TPR_REGION domain-containing protein (rmd-2) in Caenorhabditis elegans

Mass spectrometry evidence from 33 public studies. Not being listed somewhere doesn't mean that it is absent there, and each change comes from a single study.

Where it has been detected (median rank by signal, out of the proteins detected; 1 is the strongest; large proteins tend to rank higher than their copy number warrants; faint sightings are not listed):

• dauer larva | rank 230 of 3100 (1 study)
• embryo | rank 240 of 1900 (1 study)
• whole animal | rank 400 of 4700 (4 studies, 210 to 650)
• larva | rank 390 of 3300 (1 study)
• whole body | rank 400 of 3300 (8 studies, middle half 300 to 510)
• whole organism | rank 490 of 3800 (7 studies, 270 to 1400)
• adult worm | rank 390 of 2100 (1 study)
• gonad | rank 460 of 2500 (1 study)
• young adult | rank 520 of 3000 (4 studies, 330 to 720)
• L4 larva | rank 450 of 1700 (1 study)
• whole worm | rank 430 of 1400 (1 study)
• intestine | rank 640 of 2100 (1 study)
• germline | rank 450 of 720 (1 study)

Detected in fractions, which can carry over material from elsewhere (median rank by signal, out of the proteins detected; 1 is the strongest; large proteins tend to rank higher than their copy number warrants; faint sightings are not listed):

• whole-animal lysate, soluble fraction | rank 180 of 4000 (1 study)
• larva, soluble fraction | rank 220 of 790 (1 study)
• whole animal, polysomes | rank 830 of 2900 (1 study)

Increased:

• adult day 10 vs adult day 1 [single whole adult Caenorhabditis elegans worms]: 1.6-fold (n=10)

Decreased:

• L3 larvae (exiting dauer) vs dauer larvae [whole daf-2(e1370) mutant Caenorhabditis elegans larvae]: 2-fold (n=3)

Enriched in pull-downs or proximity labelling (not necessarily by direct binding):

• SUTU-7::TurboID pull-down vs rab-3 promoter TurboID control pull-down [streptavidin pull-downs from whole-worm lysates of Caenorhabditis elegans]: 2.6-fold (n=3)